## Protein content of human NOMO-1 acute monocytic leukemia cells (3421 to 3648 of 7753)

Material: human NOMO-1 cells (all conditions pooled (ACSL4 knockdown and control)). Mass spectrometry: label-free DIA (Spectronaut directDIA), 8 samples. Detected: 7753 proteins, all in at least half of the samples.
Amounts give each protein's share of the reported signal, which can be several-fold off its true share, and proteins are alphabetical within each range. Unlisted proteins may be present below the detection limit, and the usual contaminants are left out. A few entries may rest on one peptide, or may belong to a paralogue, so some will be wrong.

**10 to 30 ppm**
- ABCB10 (ATP-binding cassette sub-family B member 10, mitochondrial) [Q9NRK6]
- ACOT4 (Peroxisomal succinyl-coenzyme A thioesterase) [Q8N9L9]
- ACSF2 (Medium-chain acyl-CoA ligase ACSF2, mitochondrial) [Q96CM8]
- ACSS1 (Acetyl-coenzyme A synthetase 2-like, mitochondrial) [Q9NUB1]
- ACYP2 (Acylphosphatase-2) [P14621]
- AGPAT3 (1-acyl-sn-glycerol-3-phosphate acyltransferase gamma) [Q9NRZ7]
- AIFM2 (Ferroptosis suppressor protein 1) [Q9BRQ8]
- ALCAM (CD166 antigen) [Q13740]
- ALG11 (GDP-Man:Man(3)GlcNAc(2)-PP-Dol alpha-1,2-mannosyltransferase) [Q2TAA5]
- ANKRD28 (Serine/threonine-protein phosphatase 6 regulatory ankyrin repeat subunit A) [O15084]
- APOBEC3B (DNA dC->dU-editing enzyme APOBEC-3B) [Q9UH17]
- APOBEC3F (DNA dC->dU-editing enzyme APOBEC-3F) [Q8IUX4]
- ARHGAP18 (Rho GTPase-activating protein 18) [Q8N392]
- ARMCX3 (Armadillo repeat-containing X-linked protein 3) [Q9UH62]
- ATG101 (Autophagy-related protein 101) [Q9BSB4]
- ATP13A3 (Polyamine-transporting ATPase 13A3) [Q9H7F0]
- AURKA (Aurora kinase A) [O14965]
- BCKDK (Branched-chain alpha-ketoacid dehydrogenase kinase) [O14874]
- BCL2L13 (Bcl-2-like protein 13) [Q9BXK5]
- BIN2 (Bridging integrator 2) [Q9UBW5]
- BRD1 (Bromodomain-containing protein 1) [O95696]
- C19orf53 (Leydig cell tumor 10 kDa protein homolog) [Q9UNZ5]
- C1D (Nuclear nucleic acid-binding protein C1D) [Q13901]
- CCNB2 (G2/mitotic-specific cyclin-B2) [O95067]
- CCNT1 (Cyclin-T1) [O60563]
- CFAP298 (Cilia- and flagella-associated protein 298) [P57076]
- CHST14 (Carbohydrate sulfotransferase 14) [Q8NCH0]
- CLEC16A (Protein CLEC16A) [Q2KHT3]
- CLTA (Clathrin light chain A) [P09496]
- CMIP (C-Maf-inducing protein) [Q8IY22]
- CNOT10 (CCR4-NOT transcription complex subunit 10) [Q9H9A5]
- CNOT7 (CCR4-NOT transcription complex subunit 7) [Q9UIV1]
- CNPY2 (Protein canopy homolog 2) [Q9Y2B0]
- COX6A1 (Cytochrome c oxidase subunit 6A1, mitochondrial) [P12074]
- CXXC1 (CXXC-type zinc finger protein 1) [Q9P0U4]
- CYTH4 (Cytohesin-4) [Q9UIA0]
- DCAF13 (DDB1- and CUL4-associated factor 13) [Q9NV06]
- DDAH1 (N(G),N(G)-dimethylarginine dimethylaminohydrolase 1) [O94760]
- DDX10 (Probable ATP-dependent RNA helicase DDX10) [Q13206]
- DENND1A (DENN domain-containing protein 1A) [Q8TEH3]
- DGUOK (Deoxyguanosine kinase, mitochondrial) [Q16854]
- DIPK2A (Divergent protein kinase domain 2A) [Q8NDZ4]
- DMAC2L (ATP synthase subunit s, mitochondrial) [Q99766]
- DNAJC30 (DnaJ homolog subfamily C member 30, mitochondrial) [Q96LL9]
- DOP1B (Protein DOP1B) [Q9Y3R5]
- DPCD (Protein DPCD) [Q9BVM2]
- DSTN (Destrin) [P60981]
- DYM (Dymeclin) [Q7RTS9]
- DYNLL2 (Dynein light chain 2, cytoplasmic) [Q96FJ2]
- DYRK1A (Dual specificity tyrosine-phosphorylation-regulated kinase 1A) [Q13627]
- ELOF1 (Transcription elongation factor 1 homolog) [P60002]
- ENDOG (Endonuclease G, mitochondrial) [Q14249]
- EPS15L1 (Epidermal growth factor receptor substrate 15-like 1) [Q9UBC2]
- ERMP1 (Endoplasmic reticulum metallopeptidase 1) [Q7Z2K6]
- EYA3 (Protein phosphatase EYA3) [Q99504]
- F9 (Coagulation factor IX) [P00740]
- FAM120B (Constitutive coactivator of peroxisome proliferator-activated receptor gamma) [Q96EK7]
- FAM50A (Protein FAM50A) [Q14320]
- FBP2 (Fructose-1,6-bisphosphatase isozyme 2) [O00757]
- FBXO22 (F-box only protein 22) [Q8NEZ5]
- FBXO7 (F-box only protein 7) [Q9Y3I1]
- FCHO1 (F-BAR domain only protein 1) [O14526]
- FUT4 (Alpha-(1,3)-fucosyltransferase 4) [P22083]
- GAK (Cyclin-G-associated kinase) [O14976]
- GDI1 (Rab GDP dissociation inhibitor alpha) [P31150]
- GNE (Bifunctional UDP-N-acetylglucosamine 2-epimerase/N-acetylmannosamine kinase) [Q9Y223]
- GNL2 (Nucleolar GTP-binding protein 2) [Q13823]
- GPHN (Gephyrin) [Q9NQX3]
- GSDMD (Gasdermin-D) [P57764]
- GTSF1 (Gametocyte-specific factor 1) [Q8WW33]
- H6PD (GDH/6PGL endoplasmic bifunctional protein) [O95479]
- HELLS (Lymphoid-specific helicase) [Q9NRZ9]
- HGS (Hepatocyte growth factor-regulated tyrosine kinase substrate) [O14964]
- HINT2 (Adenosine 5'-monophosphoramidase HINT2) [Q9BX68]
- HRAS (GTPase HRas) [P01112]
- HSDL1 (Inactive hydroxysteroid dehydrogenase-like protein 1) [Q3SXM5]
- HTT (Huntingtin) [P42858]
- ICOSLG (ICOS ligand) [O75144]
- IFI35 (Interferon-induced 35 kDa protein) [P80217]
- INPP1 (Inositol polyphosphate 1-phosphatase) [P49441]
- INTS5 (Integrator complex subunit 5) [Q6P9B9]
- INTS7 (Integrator complex subunit 7) [Q9NVH2]
- INTS9 (Integrator complex subunit 9) [Q9NV88]
- IRF3 (Interferon regulatory factor 3) [Q14653]
- KCTD20 (BTB/POZ domain-containing protein KCTD20) [Q7Z5Y7]
- KIAA2013 (Uncharacterized protein KIAA2013) [Q8IYS2]
- KLHDC4 (Kelch domain-containing protein 4) [Q8TBB5]
- KRI1 (Protein KRI1 homolog) [Q8N9T8]
- KTI12 (Protein KTI12 homolog) [Q96EK9]
- KYNU (Kynureninase) [Q16719]
- LEMD2 (LEM domain-containing protein 2) [Q8NC56]
- LGALS3 (Galectin-3) [P17931]
- LPXN (Leupaxin) [O60711]
- LRMDA (Leucine-rich melanocyte differentiation-associated protein) [Q9H2I8]
- LSM1 (U6 snRNA-associated Sm-like protein LSm1) [O15116]
- MAN1B1 (Endoplasmic reticulum mannosyl-oligosaccharide 1,2-alpha-mannosidase) [Q9UKM7]
- MAP4K2 (Mitogen-activated protein kinase kinase kinase kinase 2) [Q12851]
- MBD3 (Methyl-CpG-binding domain protein 3) [O95983]
- MED16 (Mediator of RNA polymerase II transcription subunit 16) [Q9Y2X0]
- MED20 (Mediator of RNA polymerase II transcription subunit 20) [Q9H944]
- MEST (Mesoderm-specific transcript homolog protein) [Q5EB52]
- MFAP1 (Microfibrillar-associated protein 1) [P55081]
- MON2 (Protein MON2 homolog) [Q7Z3U7]
- MPV17L2 (Mpv17-like protein 2) [Q567V2]
- MRPL10 (Large ribosomal subunit protein uL10m) [Q7Z7H8]
- MRPS26 (Small ribosomal subunit protein mS26) [Q9BYN8]
- MRPS5 (Small ribosomal subunit protein uS5m) [P82675]
- MT-ND4 (NADH-ubiquinone oxidoreductase chain 4) [P03905]
- MTHFSD (Methenyltetrahydrofolate synthase domain-containing protein) [Q2M296]
- MTM1 (Myotubularin) [Q13496]
- MYCBP2 (E3 ubiquitin-protein ligase MYCBP2) [O75592]
- NAAA (N-acylethanolamine-hydrolyzing acid amidase) [Q02083]
- NCAPD3 (Condensin-2 complex subunit D3) [P42695]
- NEK7 (Serine/threonine-protein kinase Nek7) [Q8TDX7]
- NFATC2 (Nuclear factor of activated T-cells, cytoplasmic 2) [Q13469]
- NFYA (Nuclear transcription factor Y subunit alpha) [P23511]
- NIFK (MKI67 FHA domain-interacting nucleolar phosphoprotein) [Q9BYG3]
- NOL12 (Nucleolar protein 12) [Q9UGY1]
- NOL9 (Polynucleotide 5'-hydroxyl-kinase NOL9) [Q5SY16]
- NOP10 (H/ACA ribonucleoprotein complex subunit 3) [Q9NPE3]
- NRF1 (Nuclear respiratory factor 1) [Q16656]
- NUB1 (NEDD8 ultimate buster 1) [Q9Y5A7]
- NUFIP1 (FMR1-interacting protein NUFIP1) [Q9UHK0]
- NUMB (Protein numb homolog) [P49757]
- ORC2 (Origin recognition complex subunit 2) [Q13416]
- OTULINL (Inactive ubiquitin thioesterase OTULINL) [Q9NUU6]
- PCYOX1 (Prenylcysteine oxidase 1) [Q9UHG3]
- PDCD5 (Programmed cell death protein 5) [O14737]
- PEX16 (Peroxisomal membrane protein PEX16) [Q9Y5Y5]
- PHKG2 (Phosphorylase b kinase gamma catalytic chain, liver/testis isoform) [P15735]
- PI4KA (Phosphatidylinositol 4-kinase alpha) [P42356]
- PIGO (GPI ethanolamine phosphate transferase 3, catalytic subunit) [Q8TEQ8]
- PIK3CB (Phosphatidylinositol 4,5-bisphosphate 3-kinase catalytic subunit beta isoform) [P42338]
- PIK3CD (Phosphatidylinositol 4,5-bisphosphate 3-kinase catalytic subunit delta isoform) [O00329]
- PINX1 (PIN2/TERF1-interacting telomerase inhibitor 1) [Q96BK5]
- PISD (Phosphatidylserine decarboxylase proenzyme, mitochondrial) [Q9UG56]
- PITPNC1 (Cytoplasmic phosphatidylinositol transfer protein 1) [Q9UKF7]
- PLEKHA2 (Pleckstrin homology domain-containing family A member 2) [Q9HB19]
- PLOD1 (Procollagen-lysine,2-oxoglutarate 5-dioxygenase 1) [Q02809]
- POGLUT2 (Protein O-glucosyltransferase 2) [Q6UW63]
- POLR1E (DNA-directed RNA polymerase I subunit RPA49) [Q9GZS1]
- POP7 (Ribonuclease P protein subunit p20) [O75817]
- PPP2R5D (Serine/threonine-protein phosphatase 2A 56 kDa regulatory subunit delta isoform) [Q14738]
- PPP6R3 (Serine/threonine-protein phosphatase 6 regulatory subunit 3) [Q5H9R7]
- PTPRJ (Receptor-type tyrosine-protein phosphatase eta) [Q12913]
- PUM3 (Pumilio homolog 3) [Q15397]
- QNG1 (Queuosine 5'-phosphate N-glycosylase/hydrolase) [Q5T6V5]
- QPCTL (Glutaminyl-peptide cyclotransferase-like protein) [Q9NXS2]
- QSOX2 (Sulfhydryl oxidase 2) [Q6ZRP7]
- RAB13 (Ras-related protein Rab-13) [P51153]
- RAB18 (Ras-related protein Rab-18) [Q9NP72]
- RABGGTB (Geranylgeranyl transferase type-2 subunit beta) [P53611]
- RAF1 (RAF proto-oncogene serine/threonine-protein kinase) [P04049]
- RBM47 (RNA-binding protein 47) [A0AV96]
- RBMS1 (RNA-binding motif, single-stranded-interacting protein 1) [P29558]
- RCL1 (RNA 3'-terminal phosphate cyclase-like protein) [Q9Y2P8]
- REXO4 (RNA exonuclease 4) [Q9GZR2]
- RIOK3 (Serine/threonine-protein kinase RIO3) [O14730]
- RMI2 (RecQ-mediated genome instability protein 2) [Q96E14]
- RNF123 (E3 ubiquitin-protein ligase RNF123) [Q5XPI4]
- RNF213 (E3 ubiquitin-protein ligase RNF213) [Q63HN8]
- RPF2 (Ribosome production factor 2 homolog) [Q9H7B2]
- RPLP0P6 (Putative ribosomal protein uL10-like) [Q8NHW5]
- RPP40 (Ribonuclease P protein subunit p40) [O75818]
- RPS19BP1 (Active regulator of SIRT1) [Q86WX3]
- RPS6KB2 (Ribosomal protein S6 kinase beta-2) [Q9UBS0]
- RRAGB (Ras-related GTP-binding protein B) [Q5VZM2]
- RRP7A (Ribosomal RNA-processing protein 7 homolog A) [Q9Y3A4]
- SCAMP4 (Secretory carrier-associated membrane protein 4) [Q969E2]
- SCRIB (Protein scribble homolog) [Q14160]
- SEC14L1 (SEC14-like protein 1) [Q92503]
- SESN1 (Sestrin-1) [Q9Y6P5]
- SLC25A15 (Mitochondrial ornithine transporter 1) [Q9Y619]
- SLC2A3 (Solute carrier family 2, facilitated glucose transporter member 3) [P11169]
- SLC37A2 (Glucose-6-phosphate exchanger SLC37A2) [Q8TED4]
- SLC38A1 (Sodium-coupled neutral amino acid symporter 1) [Q9H2H9]
- SLC7A11 (Cystine/glutamate transporter) [Q9UPY5]
- SLFN11 (Schlafen family member 11) [Q7Z7L1]
- SLMAP (Sarcolemmal membrane-associated protein) [Q14BN4]
- SMAD4 (Mothers against decapentaplegic homolog 4) [Q13485]
- SMARCD1 (SWI/SNF-related matrix-associated actin-dependent regulator of chromatin subfamily D member 1) [Q96GM5]
- SMC6 (Structural maintenance of chromosomes protein 6) [Q96SB8]
- SNUPN (Snurportin-1) [O95149]
- SRCAP (Helicase SRCAP) [Q6ZRS2]
- STARD3NL (STARD3 N-terminal-like protein) [O95772]
- STAT6 (Signal transducer and activator of transcription 6) [P42226]
- STEEP1 (STING ER exit protein) [Q9H5V9]
- STUB1 (E3 ubiquitin-protein ligase CHIP) [Q9UNE7]
- STXBP5 (Syntaxin-binding protein 5) [Q5T5C0]
- TBC1D22A (TBC1 domain family member 22A) [Q8WUA7]
- TBK1 (Serine/threonine-protein kinase TBK1) [Q9UHD2]
- TFIP11 (Tuftelin-interacting protein 11) [Q9UBB9]
- THOC3 (THO complex subunit 3) [Q96J01]
- TIMM29 (Mitochondrial import inner membrane translocase subunit Tim29) [Q9BSF4]
- TLE3 (Transducin-like enhancer protein 3) [Q04726]
- TMBIM6 (Bax inhibitor 1) [P55061]
- TMEM184C (Transmembrane protein 184C) [Q9NVA4]
- TMEM41A (Transmembrane protein 41A) [Q96HV5]
- TMEM50A (Transmembrane protein 50A) [O95807]
- TMSB10 (Thymosin beta-10) [P63313]
- TMX4 (Thioredoxin-related transmembrane protein 4) [Q9H1E5]
- TRABD (TraB domain-containing protein) [Q9H4I3]
- TRIM11 (E3 ubiquitin-protein ligase TRIM11) [Q96F44]
- TRIM65 (E3 ubiquitin-protein ligase TRIM65) [Q6PJ69]
- TRMT6 (tRNA (adenine(58)-N(1))-methyltransferase non-catalytic subunit TRM6) [Q9UJA5]
- TRRAP (Transformation/transcription domain-associated protein) [Q9Y4A5]
- TRUB2 (Pseudouridylate synthase TRUB2, mitochondrial) [O95900]
- TSPAN14 (Tetraspanin-14) [Q8NG11]
- TTC19 (Tetratricopeptide repeat protein 19, mitochondrial) [Q6DKK2]
- UBA5 (Ubiquitin-like modifier-activating enzyme 5) [Q9GZZ9]
- UBA7 (Ubiquitin-like modifier-activating enzyme 7) [P41226]
- UBASH3B (Ubiquitin-associated and SH3 domain-containing protein B) [Q8TF42]
- UBE2J1 (Ubiquitin-conjugating enzyme E2 J1) [Q9Y385]
- UBE2L6 (Ubiquitin/ISG15-conjugating enzyme E2 L6) [O14933]
- USP19 (Ubiquitin carboxyl-terminal hydrolase 19) [O94966]
- UTP3 (Something about silencing protein 10) [Q9NQZ2]
- VAC14 (Protein VAC14 homolog) [Q08AM6]
- VPS33B (Vacuolar protein sorting-associated protein 33B) [Q9H267]
- VPS35L (VPS35 endosomal protein-sorting factor-like) [Q7Z3J2]
- VPS72 (Vacuolar protein sorting-associated protein 72 homolog) [Q15906]
- VRK3 (Serine/threonine-protein kinase VRK3) [Q8IV63]
- WDR11 (WD repeat-containing protein 11) [Q9BZH6]
- XPO4 (Exportin-4) [Q9C0E2]
- YJU2 (Splicing factor YJU2) [Q9BW85]
- ZC3H4 (Zinc finger CCCH domain-containing protein 4) [Q9UPT8]
- ZCCHC3 (Zinc finger CCHC domain-containing protein 3) [Q9NUD5]
- ZEB2 (Zinc finger E-box-binding homeobox 2) [O60315]
- ZNF385A (Zinc finger protein 385A) [Q96PM9]